Sus scrofa FXR1 FMR1 autosomal homolog 1

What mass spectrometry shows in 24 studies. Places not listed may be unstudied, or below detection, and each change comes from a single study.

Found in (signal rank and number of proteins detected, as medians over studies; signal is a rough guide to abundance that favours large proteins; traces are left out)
  granulosa cells — no. 500 of 3700 (2 studies, 440 to 580)
  skeletal muscle — no. 270 of 780 (1 study)
  longissimus dorsi muscle — no. 700 of 5100 (1 study)
  left ventricle — no. 860 of 5000 (1 study)
  skeletal muscle — no. 540 of 1900 (2 studies, 470 to 610)
  right ventricle — no. 910 of 5000 (1 study)
  left atrium — no. 1000 of 5200 (1 study)
  right atrium — no. 1100 of 5200 (1 study)
  pancreatic ductal organoids — no. 1400 of 8300 (1 study)
  endometrium — no. 1100 of 5100 (1 study)
  oocytes — no. 720 of 1700 (1 study)
  anterior pituitary cells — no. 1400 of 6400 (1 study)
  pancreas — no. 1900 of 6500 (2 studies, 1100 to 2600)
  liver — no. 1800 of 5600 (1 study)
  heart — no. 1200 of 2400 (1 study)
  lung — no. 1600 of 4200 (2 studies, 1300 to 1900)
  heart left ventricle — no. 1200 of 2400 (2 studies, 900 to 1600)
  lung lower lobe — no. 1400 of 3200 (1 study)
  duodenum — no. 1500 of 3500 (1 study)
  lung upper lobe — no. 1500 of 2900 (1 study)
  kidney — no. 1700 of 3300 (1 study)
  peripheral blood mononuclear cells — no. 1600 of 2800 (1 study)
  lung — no. 2000 of 4600 (1 study)
  airway leukocytes — no. 1600 of 2400 (1 study)
  stomach fundus — no. 1600 of 2400 (1 study)
  proximal colon — no. 2100 of 3500 (1 study)
  cerebral cortex — no. 2700 of 4600 (1 study)
  caudate nucleus — no. 3000 of 5100 (1 study)